Title: Hspa14 – Heat shock 70 kDa protein 14, Mus musculus

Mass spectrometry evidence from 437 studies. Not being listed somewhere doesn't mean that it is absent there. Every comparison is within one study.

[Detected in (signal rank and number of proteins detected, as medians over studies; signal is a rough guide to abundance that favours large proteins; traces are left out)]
• primary neurons | #340 of 9200 (1 study)
• Th2 cells | #580 of 7200 (2 studies, 280 to 880)
• MH22a cells | #620 of 6300 (1 study)
• blood progenitor cells | #780 of 8300 (1 study)
• lymph node T cells | #750 of 7000 (1 study)
• N9 microglia | #750 of 6300 (1 study)
• ML-1 cells | #800 of 7000 (1 study)
• B16 cells | #720 of 5600 (1 study)
• cytotoxic T cells | #810 of 6600 (5 studies, 730 to 830)
• reticulocytes | #450 of 2000 (1 study)
• B16-F10 cells | #870 of 7400 (1 study)
• NSC-34 cells | #850 of 6300 (1 study)
• granulosa cells | #620 of 3200 (1 study)
• muscle stem cells | #920 of 6900 (1 study)
• CD8+ T cells | #900 of 6500 (15 studies, middle half 840 to 1300)
• CGR8 cells | #870 of 6000 (1 study)
• LLC cells | #860 of 5500 (1 study)
• gastruloids | #850 of 5000 (1 study)
• MutuDC cells | #970 of 6400 (1 study)
• somites | #1100 of 7500 (1 study)
• fetal liver HSPCs | #770 of 3800 (1 study)
• embryonic stem cells | #900 of 4900 (26 studies, middle half 800 to 1200)
• pluripotent stem cells | #1100 of 7000 (1 study)
• Pfa1 cells | #820 of 4100 (1 study)
• head | #970 of 5800 (1 study)
• Ba/F3 cells | #900 of 4900 (3 studies, 820 to 1000)
• T-cell blasts | #830 of 4100 (1 study)
• anterior presomitic mesoderm | #1100 of 7500 (1 study)
• posterior presomitic mesoderm | #1100 of 7400 (1 study)
• Hoxb8 progenitor cells | #930 of 4800 (1 study)
• Neuro-2a cells | #1100 of 6900 (3 studies, 850 to 2300)
• Hoxb8-FL cells | #720 of 2600 (1 study)
• activated splenocytes | #1000 of 5000 (1 study)
• embryo | #1100 of 5700 (1 study)
• hematopoietic progenitor cells | #1200 of 6600 (1 study)
• retinal progenitor cells | #1000 of 4700 (1 study)
• LM3 cells | #1100 of 5800 (1 study)
• E0771 cells | #1100 of 6000 (1 study)
• mini-oocytes | #1200 of 6000 (1 study)
• activated B cells | #1300 of 7800 (2 studies, 1200 to 1500)
• activated T cells | #740 of 2300 (1 study)
• muscle satellite cells | #800 of 2700 (1 study)
• cancer-associated fibroblasts | #1200 of 5500 (1 study)
• CD4+ T cells | #1300 of 6600 (8 studies, middle half 1100 to 1300)
• neuroblastoma tumor | #1400 of 8200 (2 studies, 1100 to 1800)
• naive CD4+ T cells | #980 of 3800 (3 studies, 600 to 1400)
• BV-2 cells | #1200 of 6000 (5 studies, 640 to 1400)
• KP-1 cells | #960 of 3600 (1 study)
• bone marrow | #1300 of 6200 (3 studies, 740 to 1500)
• KPK cells | #990 of 3700 (1 study)
• preCFU-E bone marrow progenitors | #1100 of 4400 (1 study)
• cortical astrocytes | #1300 of 6500 (1 study)
• small cell lung cancer cells | #1300 of 5700 (1 study)
• leukemia stem cells | #1300 of 6100 (2 studies, 1200 to 1400)
• kidney medullary cells | #1100 of 4200 (1 study)
• lung adenocarcinoma cells | #1200 of 5500 (1 study)
• BMA3.1A7 cells | #1200 of 5500 (1 study)
• CLU177 cells | #1100 of 4100 (1 study)
• cortical neurons (Mus musculus with West Nile virus) | #1200 of 4800 (1 study)
• fibroblasts | #1400 of 6400 (2 studies, 1200 to 1500)
• iKras PDAC cells | #1300 of 5100 (1 study)
• blood myeloid cells | #1400 of 6000 (1 study)
• natural killer cells | #1200 of 4600 (2 studies, 1100 to 1300)
• AML cells | #1300 of 5600 (1 study)
• lineage-negative bone marrow cells | #1100 of 4000 (1 study)
• spleen B cells | #1400 of 5900 (2 studies)
• ovary | #1500 of 6900 (2 studies, 1000 to 2000)
• neural progenitor cells | #1300 of 4600 (2 studies, 980 to 1500)
• MPC3 cells | #930 of 2500 (1 study)
• pre-B cells | #1000 of 3000 (2 studies, 870 to 1100)
• MEF cells | #1300 of 5100 (1 study)
• bone marrow pro/pre-B cells | #1200 of 4200 (1 study)
• activated CD4+ T cells | #1300 of 4600 (2 studies, 810 to 1700)
• naive CD8+ T cells | #1300 of 4700 (2 studies, 1100 to 1500)
• bone marrow monocytes | #1200 of 4100 (1 study)
• RAW264.7 cells (Mus musculus with Streptococcus suis) | #1000 of 2800 (1 study)
• spleen T cells | #1100 of 3300 (1 study)
• RAW264.7 cells | #1400 of 5100 (4 studies, 620 to 1500)
• pancreatic cancer organoids | #1400 of 5100 (1 study)
• thymus | #1700 of 7800 (3 studies, 1300 to 2100)
• embryo head | #1700 of 7400 (1 study)
• IMG microglial cells | #1800 of 7700 (2 studies, 1700 to 1800)
• T cells | #1600 of 6100 (3 studies, 1200 to 1600)
• bEnd.3 cells | #1500 of 5300 (2 studies, 1200 to 1800)
• immortalized bone marrow-derived macrophages | #1400 of 5100 (3 studies, 970 to 1900)
• neocortex | #1500 of 5100 (1 study)
• preMegE bone marrow progenitors | #1300 of 4200 (1 study)
• immortalized macrophages | #1200 of 3400 (2 studies, 1100 to 1300)
• B cells | #1600 of 6000 (3 studies, 910 to 1900)
• neural stem cells | #1400 of 4000 (3 studies, 650 to 1800)
• mIMCD-3 cells | #1600 of 5100 (2 studies, 1300 to 1900)
• lung fibroblasts | #1900 of 7100 (1 study)
• mast cells | #1800 of 6600 (1 study)
• Th17 cells | #1500 of 4600 (2 studies, 780 to 2300)
• podocytes | #1900 of 7400 (1 study)
• C2C12 cells | #1800 of 6100 (2 studies, 1600 to 2000)
• NIH-3T3 cells | #1600 of 4900 (7 studies, 1100 to 3000)
• Hoxb8-derived neutrophils | #1400 of 3900 (1 study)
• lung tumor-derived cells | #980 of 1800 (1 study)
• testis | #1700 of 5200 (9 studies, middle half 1500 to 1800)
• spinal cord macrophages | #2100 of 8400 (1 study)
• blastocyst | #1600 of 4400 (3 studies, 1000 to 1700)
• round spermatids | #1700 of 5200 (1 study)
• γδT17 cells | #1800 of 6100 (1 study)
• embryonic fibroblasts | #1700 of 5300 (24 studies, middle half 1200 to 2000)
• tenocytes | #1900 of 6200 (1 study)
• NCU10K cells | #1400 of 3600 (1 study)
• Pfa1 embryonic fibroblasts | #1100 of 1900 (1 study)
• induced regulatory T cells | #1500 of 3800 (1 study)
• intestinal organoids | #1800 of 5300 (2 studies, 1700 to 1900)
• oocytes | #1700 of 4700 (2 studies, 1600 to 1900)
• colon (Mus musculus with Citrobacter rodentium) | #1700 of 4700 (1 study)
• spleen | #2100 of 6600 (11 studies, middle half 1700 to 2200)
• LSK hematopoietic stem and progenitor cells | #1000 of 1500 (1 study)
• bone marrow neutrophils | #1600 of 4000 (3 studies, 1100 to 2800)
• cardiac outflow tract | #2000 of 6200 (1 study)
• J774A.1 cells | #2000 of 5900 (1 study)
• pericytes | #1900 of 5000 (1 study)
• nucleus pulposus | #1700 of 4300 (1 study)
• spermatogonia | #1800 of 4600 (1 study)
• hepatoma cells | #2500 of 8600 (1 study)
• spinal cord neural stem cells | #2000 of 5400 (1 study)
• colon epithelium (Mus musculus with Citrobacter rodentium) | #2200 of 6300 (1 study)
• C2C12 myoblasts | #1100 of 1700 (1 study)
• lens | #1500 of 3200 (1 study)
• CT26 cells | #1300 of 2100 (1 study)
• pancreatic cancer cells | #2300 of 7100 (1 study)
• embryonic cerebral cortex | #2200 of 6200 (2 studies, 2100 to 2300)
• colon | #2500 of 8200 (4 studies, 1500 to 3100)
• primary myoblasts | #2000 of 5000 (2 studies, 1900 to 2100)
• full-grown oocytes | #1800 of 4200 (1 study)
• bone marrow-derived macrophages | #2200 of 6200 (7 studies, 1500 to 3400)
• pancreatic epithelial cells | #2100 of 5400 (1 study)
• lung neutrophils | #1900 of 4200 (1 study)
• jejunum | #2100 of 5400 (3 studies, 2000 to 3800)
• visceral adipose tissue | #2300 of 6300 (2 studies, 2100 to 2600)
• pancreas | #2500 of 7400 (2 studies, 1900 to 3200)
• dorsal root ganglion | #2600 of 7900 (3 studies, 2400 to 3400)
• cortical neurons | #2200 of 5500 (7 studies, 1300 to 4400)
• marginal zone B cells | #2100 of 4900 (1 study)
• splenic marginal zone B cells | #2100 of 4900 (1 study)
• osteoclasts | #1800 of 3400 (1 study)
• heart left ventricle | #2200 of 5100 (2 studies, 2000 to 2400)
• gonadal white adipocytes | #2700 of 7600 (1 study)
• lung tumor | #2200 of 5000 (2 studies, 2000 to 2400)
• blood basophils | #1900 of 3700 (1 study)
• kidney tubules | #2500 of 6100 (2 studies, 2400 to 2600)
• spinal cord stem cell cultures | #2200 of 4900 (1 study)
• mammary tumor cells | #1700 of 2700 (1 study)
• tail tendon | #1500 of 2300 (1 study)
• GT1-7 cells | #1900 of 3700 (1 study)
• Hepa 1-6 cells | #2500 of 6100 (2 studies, 2300 to 2800)
• AML12 cells | #2100 of 4100 (3 studies, 1900 to 2100)
• cultured microglia | #2700 of 7000 (1 study)
• skin fibroblasts | #2400 of 5400 (1 study)
• kidney | #2600 of 6600 (13 studies, middle half 2500 to 2900)
• peripheral nerve | #1800 of 2900 (1 study)
• diaphragm | #2600 of 6100 (1 study)
• large intestine | #2800 of 7300 (1 study)
• ileum | #2600 of 6100 (1 study)
• subcutaneous adipose tissue | #2600 of 6200 (2 studies, 2600 to 2700)
• forearm bone | #2700 of 6400 (1 study)
• striatum | #2900 of 7200 (2 studies, 2800 to 3000)
• femur | #2700 of 6200 (1 study)
• paw skin | #2800 of 6900 (2 studies, 2700 to 3000)
• peritoneal macrophages | #2800 of 6800 (1 study)
• forebrain excitatory neurons | #2300 of 4700 (1 study)
• splenic red pulp macrophages | #2800 of 6400 (1 study)
• macrophages | #2600 of 5500 (2 studies, 2000 to 3200)
• intestine | #3100 of 7600 (3 studies, 2900 to 3300)
• gonadal adipose tissue | #2800 of 6400 (1 study)
• gastric epithelial cells | #2300 of 4400 (1 study)
• colon epithelial cells | #2900 of 6800 (3 studies, 820 to 3000)
• 3T3-L1 adipocytes | #1900 of 3000 (1 study)
• distal colon | #2700 of 6000 (1 study)
• calvaria | #2400 of 4600 (1 study)
• stomach | #3100 of 7700 (3 studies, 2800 to 3800)
• bone marrow inflammatory monocytes | #2900 of 6700 (1 study)
• C2C12 myotubes | #2200 of 3800 (3 studies, 2200 to 2700)
• pelvis | #2800 of 6100 (1 study)
• preosteoclasts | #2700 of 5600 (1 study)
• glomeruli | #3600 of 9700 (1 study)
• microglia | #2900 of 6200 (5 studies, 1400 to 4300)
• peritoneal exudate cells | #2500 of 4700 (1 study)
• synovial fluid cells | #2100 of 3100 (1 study)
• heart | #3000 of 6500 (3 studies, 2000 to 3900)
• soleus muscle | #2600 of 5000 (3 studies, 2000 to 3000)
• pancreatic islets | #3500 of 8400 (3 studies, 2500 to 3600)
• retina | #3000 of 6100 (5 studies, 1800 to 4600)
• small intestine epithelium | #2700 of 4900 (1 study)
• calvarial osteoblasts | #2700 of 4800 (1 study)
• adipose tissue | #3100 of 6500 (1 study)
• bone marrow-derived dendritic cells | #2200 of 3200 (1 study)
• proximal colon | #3000 of 5900 (1 study)
• intestinal epithelial cells | #3300 of 7300 (1 study)
• subcutaneous white adipose tissue | #3100 of 6100 (3 studies, 2600 to 3800)
• liver | #3000 of 5700 (45 studies, middle half 2700 to 3400)
• alveolar macrophages | #2500 of 4000 (1 study)
• inhibitory forebrain neurons | #2500 of 3800 (1 study)
• cerebellum | #3200 of 6000 (1 study)
• hippocampus | #3500 of 7300 (7 studies, 1800 to 4400)
• MIN6 cells | #3100 of 5600 (2 studies, 1800 to 4300)
• peritoneal mast cells | #2800 of 4700 (1 study)
• tendon | #2500 of 3600 (1 study)
• nucleus accumbens | #3000 of 5400 (1 study)
• brown adipose tissue | #3200 of 6000 (3 studies, 2400 to 3400)
• liver sinusoidal endothelial cells | #3400 of 6500 (1 study)
• epididymal white adipose tissue | #3100 of 5500 (4 studies, 2400 to 3500)
• hippocampal neurons | #3600 of 7300 (2 studies, 3100 to 4100)
• hepatocytes | #3700 of 7700 (2 studies, 3100 to 4400)
• right ventricle | #3000 of 4900 (1 study)
• Paneth cells | #2900 of 4600 (1 study)
• cerebral cortex | #3600 of 7000 (5 studies, 3200 to 4100)
• left ventricle | #3000 of 4800 (1 study)
• Paneth cells (Mus musculus with Salmonella enterica) | #2900 of 4600 (1 study)
• prefrontal cortex | #3500 of 6200 (1 study)
• glomerulus | #3800 of 7200 (2 studies, 2600 to 4900)
• kidney glomerulus | #4200 of 8800 (1 study)
• cecum | #2900 of 4200 (1 study)
• small intestine | #3400 of 6000 (2 studies, 2300 to 4600)
• late 1-cell embryo | #3300 of 5200 (2 studies, 2800 to 3700)
• brain | #3700 of 6800 (14 studies, middle half 3200 to 4000)
• sciatic nerve | #3800 of 7000 (3 studies, 3800 to 4600)
• lung | #3800 of 7000 (9 studies, middle half 3300 to 4000)
• thalamus | #4500 of 8800 (1 study)
• skeletal muscle | #4300 of 7500 (2 studies, 3400 to 5100)
• thoracic aorta | #4900 of 7900 (1 study)

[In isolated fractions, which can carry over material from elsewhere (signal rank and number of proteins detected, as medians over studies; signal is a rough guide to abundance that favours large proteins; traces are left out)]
• J774 macrophages, light membranes | #210 of 3100 (1 study)
• blood plasma, extracellular vesicles | #330 of 1500 (1 study)
• embryonic stem cells, nuclear extract | #560 of 2700 (1 study)
• embryonic stem cells, cytosol | #670 of 3300 (1 study)
• T-cell blasts, T-cell immunological synaptosomes | #740 of 3300 (1 study)
• MH-S cells, extracellular vesicles | #900 of 4300 (1 study)
• bone marrow, cytoplasm | #1300 of 7300 (1 study)
• stem cells, chromatin | #1000 of 4300 (1 study)
• T-cell blasts, exosomes | #950 of 3500 (1 study)
• embryonic stem cells, nucleus | #1200 of 5400 (2 studies, 1000 to 1400)
• small intestinal epithelial cells, cytosol | #1200 of 4900 (1 study)
• bone marrow neutrophils, neutrophil extracellular traps | #1200 of 4600 (1 study)
• mesothelial cells, cytosol | #1100 of 4200 (1 study)
• brain endothelial cells, extracellular vesicles | #1200 of 4900 (1 study)
• C2C12 cells, cytoplasm | #1700 of 6900 (1 study)

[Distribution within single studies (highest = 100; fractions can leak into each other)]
• thymus 100, spleen 71
• blastocyst 100, morula 56, 8-cell embryo 44, late 1-cell embryo 42, down to late 2-cell embryo 28
• BV-2 cells 100, cultured microglia 29, microglia 21
• bone marrow 100, spleen 77, small intestine 59, kidney 58, down to brain 34
• paw skin 100, dorsal root ganglion 74, sciatic nerve 56, dorsal spinal cord 30
• fractions of neural stem cells: cytosol 100, whole 56, nucleus 22
• fractions of 4T1 cells: large extracellular vesicles 100, small extracellular vesicles 49, blebbisomes 48, 2800 g pellet 32, down to motile vesicles 27

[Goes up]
• mouse oocytes and preimplantation embryos; 8-cell embryo vs 4-cell embryo: 1.5× (n=3)
• primary B cells from mouse lymph nodes, activated in culture; LPS + IL-4 stimulation vs naive: 2× (n=3)
• primary B cells from mouse lymph nodes; activated vs naive: 1.8× (n=3)
• CD19+ B cells sorted from lymph nodes of adult C57BL/6 mice; LPS and IL-4 (24 h) vs naive: 1.6× (n=3)
• B cells purified from lymph nodes of adult C57BL/6 mice; anti-CD40 (40 h) vs naive: 1.7× (n=3)
• B cells purified from lymph nodes of adult C57BL/6 mice; anti-CD40 + IL-4 (40 h) vs naive: 2.1× (n=3)
• B cells purified from lymph nodes of adult C57BL/6 mice; anti-IgM (40 h) vs naive: 2.4× (n=3)
• B cells purified from lymph nodes of adult C57BL/6 mice; anti-IgM + anti-CD40 (40 h) vs naive: 2.5× (n=3); this study has 2 more such comparisons
• blastocysts from C57BL/6J female x PWK/PhJ male mice, cultured in vitro from 8-cell embryos vs full-grown oocytes of C57BL/6J female mice; blastocyst vs full-grown oocyte: 18× (n=2)
• CD8+ T cells from wild-type mice; CD3/CD28 stimulation for 48 h vs not stimulated, Foxk1 knockout: 1.7× (n=4)
• mouse embryonic fibroblasts and early iPSC colonies during reprogramming with Yamanaka factors; day 3 vs day 0 of reprogramming, wild-type: 2.2× (n=3)
• mouse embryonic fibroblasts and early iPSC colonies during reprogramming with Yamanaka factors; day 3 vs day 0 of reprogramming, CYLD-deficient: 1.8× (n=3)
• mouse embryonic stem cells (E14TG2a) differentiated towards epiblast-like cells; 48 h of epiblast-like cell induction vs untreated: 1.6× (n=4)
• mouse embryonic stem cells (E14TG2a) differentiated towards epiblast-like cells; 72 h of epiblast-like cell induction vs untreated: 1.6× (n=4)
• epididymal visceral white adipose tissue of mice; 8 weeks high-fat diet vs 8 weeks regular chow: 4.1× (n=5)
• oocyte-like cells (mini-oocytes) induced in culture from mouse embryonic stem cells vs fully grown oocytes collected from ovaries of mice; 4F mini-oocytes (day 21) vs in vivo fully grown oocytes: 2.6× (n=3)
• oocyte-like cells (mini-oocytes) induced in culture from mouse embryonic stem cells vs fully grown oocytes collected from ovaries of mice; 8F mini-oocytes (day 21) vs in vivo fully grown oocytes: 1.7× (n=3)
• naive CD4+ T cells purified from spleens of mice; 24 h activation with anti-CD3/CD28 vs resting, young mice: 2× (n=3)
• primary hepatocytes isolated from liver of adult male C57BL/6NTac mice and 2D-cultured vs liver of adult male C57BL/6NTac mice; 24 h 2D culture of primary hepatocytes vs whole liver: 1.8× (n=8)
• flow-sorted splenic CD4+ T cells from Plasmodium chabaudi-infected mice at day 6 of infection; activated (CD11a-positive) vs control (CD11a-negative) CD4+ T cells, in P2rx7 knockout mice: 1.5× (n=3)

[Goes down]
• single pre-implantation mouse embryos; mTOR inhibitor (5 days) vs normal E4.5: 1.7× (n=4)
• brain of C57BL/6J mice; 4 weeks vs 1 week of age: 2.5× (n=9)
• C2C12 mouse myoblast cells; Zbed6 knockout vs wild type: 1.5×
• mouse embryonic fibroblast (MEF) cells; osmotic stress (sucrose 450 mosm/L, 24 h) vs control medium, both mock transfected: 1.5× (n=5)
• mouse MH22a hepatoma cells; tirapazamine-resistant subline (kept in 5 µM tirapazamine) vs parental line: 1.4× (n=3)
• mouse NIH-3T3 fibroblasts; valinomycin vs vehicle: 1.8× (n=3)
• oocytes isolated from mouse ovaries; postnatal day 5 vs day 2: 2.7× (n=6)
• oocytes isolated from mouse ovaries; postnatal day 10 vs day 5: 1.5× (n=6)

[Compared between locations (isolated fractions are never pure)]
• extracellular vesicles from mouse 4T1 breast cancer cells; MoVes vs small EVs: 1.6× lower (n=3)
• extracellular vesicles from mouse 4T1 breast cancer cells; MoVes vs large EVs: 4.3× lower (n=3)
• Mus musculus; dorsal spinal cord vs dorsal root ganglia: 2.4× lower (n=6)
• Mus musculus; kidney vs brain: 1.5× higher (n=2)
• Mus musculus; liver vs brain: 1.4× higher (n=2)
• mouse neural stem cells; nucleus vs whole cell input: 2.5× lower (n=4)
• mouse neural stem cells; nucleus vs cytosol: 4.6× lower (n=4)
• Mus musculus; outer nuclear layer vs photoreceptor segments, in control mice: 3.8× lower (n=6)
• Mus musculus T-cell blasts; exosomes vs parental cell lysate: 6.2× lower (n=3)
• Mus musculus T-cell blasts; TIS vs parental cell lysate: 2.1× lower (n=3)